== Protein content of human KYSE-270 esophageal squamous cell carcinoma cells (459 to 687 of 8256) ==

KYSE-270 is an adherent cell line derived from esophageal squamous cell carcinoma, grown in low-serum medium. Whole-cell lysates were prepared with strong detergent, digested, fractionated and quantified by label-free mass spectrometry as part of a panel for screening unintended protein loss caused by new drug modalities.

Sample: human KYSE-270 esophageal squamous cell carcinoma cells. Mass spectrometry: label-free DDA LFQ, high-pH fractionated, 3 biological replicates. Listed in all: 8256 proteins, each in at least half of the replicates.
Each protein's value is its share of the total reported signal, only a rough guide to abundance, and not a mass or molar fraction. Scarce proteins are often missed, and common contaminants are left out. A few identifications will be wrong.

Gene	Accession	Name	Share (%)
LONP1	P36776	Lon protease homolog, mitochondrial	0.041
HUWE1	Q7Z6Z7	E3 ubiquitin-protein ligase HUWE1	0.041
RPS19	P39019	Small ribosomal subunit protein eS19	0.041
KHDRBS1	Q07666	KH domain-containing, RNA-binding, signal transduction-associated protein 1	0.04
EIF3G	O75821	Eukaryotic translation initiation factor 3 subunit G	0.04
GNB2	P62879	Guanine nucleotide-binding protein G(I)/G(S)/G(T) subunit beta-2	0.04
AGPS	O00116	Alkyldihydroxyacetonephosphate synthase, peroxisomal	0.04
NIP7	Q9Y221	60S ribosome subunit biogenesis protein NIP7 homolog	0.04
HSPB1	P04792	Heat shock protein beta-1	0.04
RAB11B	Q15907	Ras-related protein Rab-11B	0.04
GATD3	P0DPI2	Glutamine amidotransferase-like class 1 domain-containing protein 3, mitochondrial	0.04
TPD52L2	O43399	Tumor protein D54	0.04
PRDX3	P30048	Thioredoxin-dependent peroxide reductase, mitochondrial	0.04
RPL22	P35268	Large ribosomal subunit protein eL22	0.04
ERP44	Q9BS26	Endoplasmic reticulum resident protein 44	0.039
TARS1	P26639	Threonine--tRNA ligase 1, cytoplasmic	0.039
SART1	O43290	U4/U6.U5 tri-snRNP-associated protein 1	0.039
USP7	Q93009	Ubiquitin carboxyl-terminal hydrolase 7	0.039
RPL10	P27635	Large ribosomal subunit protein uL16	0.039
VAMP3	Q15836	Vesicle-associated membrane protein 3	0.039
RTN4	Q9NQC3	Reticulon-4	0.039
PSME3	P61289	Proteasome activator complex subunit 3	0.039
COPB1	P53618	Coatomer subunit beta	0.039
CCDC47	Q96A33	PAT complex subunit CCDC47	0.039
MIA3	Q5JRA6	Transport and Golgi organization protein 1 homolog	0.039
PPP2R1A	P30153	Serine/threonine-protein phosphatase 2A 65 kDa regulatory subunit A alpha isoform	0.039
EBNA1BP2	Q99848	Probable rRNA-processing protein EBP2	0.039
MTHFD1L	Q6UB35	Monofunctional C1-tetrahydrofolate synthase, mitochondrial	0.038
MSH6	P52701	DNA mismatch repair protein Msh6	0.038
DDX18	Q9NVP1	ATP-dependent RNA helicase DDX18	0.038
RBBP7	Q16576	Histone-binding protein RBBP7	0.038
YBX1	P67809	Y-box-binding protein 1	0.038
RPL13A	P40429	Large ribosomal subunit protein uL13	0.038
HLA-A	P04439	HLA class I histocompatibility antigen, A alpha chain	0.038
NUP133	Q8WUM0	Nuclear pore complex protein Nup133	0.038
DHX36	Q9H2U1	ATP-dependent DNA/RNA helicase DHX36	0.038
SNRPA1	P09661	U2 small nuclear ribonucleoprotein A'	0.038
GDI2	P50395	Rab GDP dissociation inhibitor beta	0.038
ALDH1B1	P30837	Aldehyde dehydrogenase X, mitochondrial	0.038
NDUFA8	P51970	NADH dehydrogenase [ubiquinone] 1 alpha subcomplex subunit 8	0.038
SSRP1	Q08945	FACT complex subunit SSRP1	0.038
PTGFRN	Q9P2B2	Prostaglandin F2 receptor negative regulator	0.038
SNRPD2	P62316	Small nuclear ribonucleoprotein Sm D2	0.038
TOP2B	Q02880	DNA topoisomerase 2-beta	0.038
HNRNPAB	Q99729	Heterogeneous nuclear ribonucleoprotein A/B	0.038
EIF3L	Q9Y262	Eukaryotic translation initiation factor 3 subunit L	0.037
IGF2BP3	O00425	Insulin-like growth factor 2 mRNA-binding protein 3	0.037
TRMT10C	Q7L0Y3	tRNA methyltransferase 10 homolog C	0.037
SEC63	Q9UGP8	Translocation protein SEC63 homolog	0.037
ALCAM	Q13740	CD166 antigen	0.037
MYO6	Q9UM54	Unconventional myosin-VI	0.037
FEN1	P39748	Flap endonuclease 1	0.037
CYC1	P08574	Cytochrome c1, heme protein, mitochondrial	0.037
ACTL6A	O96019	Actin-like protein 6A	0.037
STAG2	Q8N3U4	Cohesin subunit SA-2	0.037
POLR2B	P30876	DNA-directed RNA polymerase II subunit RPB2	0.037
PSMA6	P60900	Proteasome subunit alpha type-6	0.037
ATAD3A	Q9NVI7	ATPase family AAA domain-containing protein 3A	0.037
POLR2A	P24928	DNA-directed RNA polymerase II subunit RPB1	0.037
SMU1	Q2TAY7	WD40 repeat-containing protein SMU1	0.037
CALM3/CALM2/CALM1	P0DP25	Calmodulin-3	0.037
SEPTIN7	Q16181	Septin-7	0.037
RPL35	P42766	Large ribosomal subunit protein uL29	0.037
SNRPD1	P62314	Small nuclear ribonucleoprotein Sm D1	0.037
SMC2	O95347	Structural maintenance of chromosomes protein 2	0.036
P3H2	Q8IVL5	Prolyl 3-hydroxylase 2	0.036
MTCH2	Q9Y6C9	Mitochondrial carrier homolog 2	0.036
TP53BP1	Q12888	TP53-binding protein 1	0.036
PWP2	Q15269	Periodic tryptophan protein 2 homolog	0.036
MACROH2A2	Q9P0M6	Core histone macro-H2A.2	0.036
VAPB	O95292	Vesicle-associated membrane protein-associated protein B/C	0.036
DDX54	Q8TDD1	ATP-dependent RNA helicase DDX54	0.036
EIF2S1	P05198	Eukaryotic translation initiation factor 2 subunit 1	0.036
TRA2B	P62995	Transformer-2 protein homolog beta	0.036
NUP205	Q92621	Nuclear pore complex protein Nup205	0.036
MAP4	P27816	Microtubule-associated protein 4	0.036
PGD	P52209	6-phosphogluconate dehydrogenase, decarboxylating	0.035
RPS26/RPS26P11	P62854	Small ribosomal subunit protein eS26	0.035
IGF2R	P11717	Cation-independent mannose-6-phosphate receptor	0.035
U2SURP	O15042	U2 snRNP-associated SURP motif-containing protein	0.035
COX4I1	P13073	Cytochrome c oxidase subunit 4 isoform 1, mitochondrial	0.035
RALY	Q9UKM9	RNA-binding protein Raly	0.035
LAMC1	P11047	Laminin subunit gamma-1	0.035
STRAP	Q9Y3F4	Serine-threonine kinase receptor-associated protein	0.035
MT-CO2	P00403	Cytochrome c oxidase subunit 2	0.035
EIF3B	P55884	Eukaryotic translation initiation factor 3 subunit B	0.035
MISP	Q8IVT2	Mitotic interactor and substrate of PLK1	0.035
TSFM	P43897	Elongation factor Ts, mitochondrial	0.035
H1-0	P07305	Histone H1.0	0.035
KARS1	Q15046	Lysine--tRNA ligase	0.034
PSMD3	O43242	26S proteasome non-ATPase regulatory subunit 3	0.034
DDX23	Q9BUQ8	Probable ATP-dependent RNA helicase DDX23	0.034
WDR75	Q8IWA0	WD repeat-containing protein 75	0.034
RPA1	P27694	Replication protein A 70 kDa DNA-binding subunit	0.034
KPNA2	P52292	Importin subunit alpha-1	0.034
NDUFV1	P49821	NADH dehydrogenase [ubiquinone] flavoprotein 1, mitochondrial	0.034
CDC37	Q16543	Hsp90 co-chaperone Cdc37	0.034
PSMC3	P17980	26S proteasome regulatory subunit 6A	0.034
TRIP11	Q15643	Thyroid receptor-interacting protein 11	0.034
UPF1	Q92900	Regulator of nonsense transcripts 1	0.034
PSMC6	P62333	26S proteasome regulatory subunit 10B	0.034
MDC1	Q14676	Mediator of DNA damage checkpoint protein 1	0.034
TMED10	P49755	Transmembrane emp24 domain-containing protein 10	0.034
RRP12	Q5JTH9	RRP12-like protein	0.034
RHOA	P61586	Transforming protein RhoA	0.034
DDOST	P39656	Dolichyl-diphosphooligosaccharide--protein glycosyltransferase 48 kDa subunit	0.034
PDLIM1	O00151	PDZ and LIM domain protein 1	0.034
PSMD1	Q99460	26S proteasome non-ATPase regulatory subunit 1	0.034
ZC3H14	Q6PJT7	Zinc finger CCCH domain-containing protein 14	0.034
SNW1	Q13573	SNW domain-containing protein 1	0.034
IDH3A	P50213	Isocitrate dehydrogenase [NAD] subunit alpha, mitochondrial	0.034
F11R	Q9Y624	Junctional adhesion molecule A	0.034
SVIL	O95425	Supervillin	0.034
CA2	P00918	Carbonic anhydrase 2	0.034
ADAR	P55265	Double-stranded RNA-specific adenosine deaminase	0.034
SLC7A5	Q01650	Large neutral amino acids transporter small subunit 1	0.034
FKBP4	Q02790	Peptidyl-prolyl cis-trans isomerase FKBP4	0.034
AFG3L2	Q9Y4W6	Mitochondrial inner membrane m-AAA protease component AFG3L2	0.034
SUPT16H	Q9Y5B9	FACT complex subunit SPT16	0.033
COPB2	P35606	Coatomer subunit beta'	0.033
GNAS	P63092	Guanine nucleotide-binding protein G(s) subunit alpha isoforms short	0.033
RPL15	P61313	Large ribosomal subunit protein eL15	0.033
PRDX6	P30041	Peroxiredoxin-6	0.033
UQCRC2	P22695	Cytochrome b-c1 complex subunit 2, mitochondrial	0.033
PSMC5	P62195	26S proteasome regulatory subunit 8	0.033
CEBPZ	Q03701	CCAAT/enhancer-binding protein zeta	0.033
TARDBP	Q13148	TAR DNA-binding protein 43	0.033
U2AF1	Q01081	Splicing factor U2AF 35 kDa subunit	0.033
SARNP	P82979	SAP domain-containing ribonucleoprotein	0.033
COPG1	Q9Y678	Coatomer subunit gamma-1	0.033
CAT	P04040	Catalase	0.033
CD9	P21926	CD9 antigen	0.033
PES1	O00541	Pescadillo homolog	0.033
FARSB	Q9NSD9	Phenylalanine--tRNA ligase beta subunit	0.033
TXNDC5	Q8NBS9	Thioredoxin domain-containing protein 5	0.033
EEA1	Q15075	Early endosome antigen 1	0.033
WDR12	Q9GZL7	Ribosome biogenesis protein WDR12	0.033
QARS1	P47897	Glutamine--tRNA ligase	0.033
PRPF6	O94906	Pre-mRNA-processing factor 6	0.032
DCTN2	Q13561	Dynactin subunit 2	0.032
DDX24	Q9GZR7	ATP-dependent RNA helicase DDX24	0.032
XPO1	O14980	Exportin-1	0.032
DNM1L	O00429	Dynamin-1-like protein	0.032
XRN2	Q9H0D6	5'-3' exoribonuclease 2	0.032
PLXNB2	O15031	Plexin-B2	0.032
OXCT1	P55809	Succinyl-CoA:3-ketoacid coenzyme A transferase 1, mitochondrial	0.032
LAS1L	Q9Y4W2	Ribosomal biogenesis protein LAS1L	0.032
RBM39	Q14498	RNA-binding protein 39	0.032
ATP5PD	O75947	ATP synthase peripheral stalk subunit d, mitochondrial	0.032
TPP2	P29144	Tripeptidyl-peptidase 2	0.032
SNRNP70	P08621	U1 small nuclear ribonucleoprotein 70 kDa	0.032
PSMA4	P25789	Proteasome subunit alpha type-4	0.032
RTN3	O95197	Reticulon-3	0.032
TEX10	Q9NXF1	Testis-expressed protein 10	0.032
EIF3C/EIF3CL	Q99613	Eukaryotic translation initiation factor 3 subunit C	0.032
SLC25A13	Q9UJS0	Electrogenic aspartate/glutamate antiporter SLC25A13, mitochondrial	0.031
PPAN	Q9NQ55	Suppressor of SWI4 1 homolog	0.031
MTDH	Q86UE4	Protein LYRIC	0.031
EIF4G2	P78344	Eukaryotic translation initiation factor 4 gamma 2	0.031
ACAA2	P42765	3-ketoacyl-CoA thiolase, mitochondrial	0.031
ACADM	P11310	Medium-chain specific acyl-CoA dehydrogenase, mitochondrial	0.031
RBM25	P49756	RNA-binding protein 25	0.031
ZFR	Q96KR1	Zinc finger RNA-binding protein	0.031
DNAJB11	Q9UBS4	DnaJ homolog subfamily B member 11	0.031
ACAT1	P24752	Acetyl-CoA acetyltransferase, mitochondrial	0.031
DLD	P09622	Dihydrolipoyl dehydrogenase, mitochondrial	0.031
LMAN1	P49257	Protein ERGIC-53	0.031
SSB	P05455	Lupus La protein	0.031
TBL1XR1	Q9BZK7	F-box-like/WD repeat-containing protein TBL1XR1	0.031
COX7A2	P14406	Cytochrome c oxidase subunit 7A2, mitochondrial	0.031
RPL27A	P46776	Large ribosomal subunit protein uL15	0.031
PARK7	Q99497	Parkinson disease protein 7	0.031
ICAM1	P05362	Intercellular adhesion molecule 1	0.031
SARS1	P49591	Serine--tRNA ligase, cytoplasmic	0.031
LRRC47	Q8N1G4	Leucine-rich repeat-containing protein 47	0.031
LSM8	O95777	U6 snRNA-associated Sm-like protein LSm8	0.031
MARCKS	P29966	Myristoylated alanine-rich C-kinase substrate	0.031
RRP1B	Q14684	Ribosomal RNA processing protein 1 homolog B	0.031
USP5	P45974	Ubiquitin carboxyl-terminal hydrolase 5	0.031
HNRNPH3	P31942	Heterogeneous nuclear ribonucleoprotein H3	0.031
SLIRP	Q9GZT3	SRA stem-loop-interacting RNA-binding protein, mitochondrial	0.03
EHD2	Q9NZN4	EH domain-containing protein 2	0.03
CALU	O43852	Calumenin	0.03
RPL36	Q9Y3U8	Large ribosomal subunit protein eL36	0.03
VIM	P08670	Vimentin	0.03
PTPRF	P10586	Receptor-type tyrosine-protein phosphatase F	0.03
PLXNA1	Q9UIW2	Plexin-A1	0.03
RAB6A	P20340	Ras-related protein Rab-6A	0.03
NACA	E9PAV3	Nascent polypeptide-associated complex subunit alpha, muscle-specific form	0.03
NAP1L1	P55209	Nucleosome assembly protein 1-like 1	0.03
MARS1	P56192	Methionine--tRNA ligase, cytoplasmic	0.03
CSNK2A1/CSNK2A3	P68400	Casein kinase II subunit alpha	0.03
ANXA6	P08133	Annexin A6	0.03
G3BP1	Q13283	Ras GTPase-activating protein-binding protein 1	0.03
GNL3	Q9BVP2	Guanine nucleotide-binding protein-like 3	0.03
CYB5R3	P00387	NADH-cytochrome b5 reductase 3	0.03
BAZ1B	Q9UIG0	Tyrosine-protein kinase BAZ1B	0.03
NUP214	P35658	Nuclear pore complex protein Nup214	0.03
CSDE1	O75534	Cold shock domain-containing protein E1	0.03
TPX2	Q9ULW0	Targeting protein for Xklp2	0.03
STAT3	P40763	Signal transducer and activator of transcription 3	0.03
SCP2	P22307	Sterol carrier protein 2	0.029
SUCLA2	Q9P2R7	Succinate--CoA ligase [ADP-forming] subunit beta, mitochondrial	0.029
HCFC1	P51610	Host cell factor 1	0.029
AKAP12	Q02952	A-kinase anchor protein 12	0.029
WDR1	O75083	WD repeat-containing protein 1	0.029
ESRP1	Q6NXG1	Epithelial splicing regulatory protein 1	0.029
NUP98	P52948	Nuclear pore complex protein Nup98-Nup96	0.029
EXOSC10	Q01780	Exosome complex component 10	0.029
VWA8	A3KMH1	von Willebrand factor A domain-containing protein 8	0.029
DDX47	Q9H0S4	Probable ATP-dependent RNA helicase DDX47	0.029
PRPF40A	O75400	Pre-mRNA-processing factor 40 homolog A	0.029
LSM4	Q9Y4Z0	U6 snRNA-associated Sm-like protein LSm4	0.029
WDR3	Q9UNX4	WD repeat-containing protein 3	0.029
PSMA1	P25786	Proteasome subunit alpha type-1	0.029
HSDL2	Q6YN16	Hydroxysteroid dehydrogenase-like protein 2	0.029
PSAP	P07602	Prosaposin	0.029
RPL24	P83731	Large ribosomal subunit protein eL24	0.029
RECQL	P46063	ATP-dependent DNA helicase Q1	0.029
CACYBP	Q9HB71	Calcyclin-binding protein	0.029
RBL1	P28749	Retinoblastoma-like protein 1	0.028
CYCS	P99999	Cytochrome c	0.028
PNN	Q9H307	Pinin	0.028
LRPAP1	P30533	Alpha-2-macroglobulin receptor-associated protein	0.028
GET3	O43681	ATPase GET3	0.028
PTK7	Q13308	Inactive tyrosine-protein kinase 7	0.028
RPS15A	P62244	Small ribosomal subunit protein uS8	0.028
MRTO4	Q9UKD2	mRNA turnover protein 4 homolog	0.028
PRPF4	O43172	U4/U6 small nuclear ribonucleoprotein Prp4	0.028